Title: FBLN2 (Uncharacterized protein) in Gallus gallus

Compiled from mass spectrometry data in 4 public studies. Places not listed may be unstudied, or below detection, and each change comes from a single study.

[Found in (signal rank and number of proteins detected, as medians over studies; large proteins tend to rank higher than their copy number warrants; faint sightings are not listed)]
midbrain; #2200 of 5800 (1 study)
bursa of Fabricius (Gallus gallus with Reticuloendotheliosis virus); #2900 of 5600 (1 study)
chondrogenic micromass culture; #3400 of 5900 (1 study)

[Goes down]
day 15 vs day 1 of chondrogenic culture — chondrogenic micromass cultures from chicken embryonic limb bud chondroprogenitor cells — 2.8-fold (n=3)

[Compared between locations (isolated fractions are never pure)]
migrasomes (collagen) vs cell body — Gallus gallus embryo cells — 3.6-fold higher (n=3)
migrasomes (trypsin) vs cell body — Gallus gallus embryo cells — 2.6-fold higher (n=2)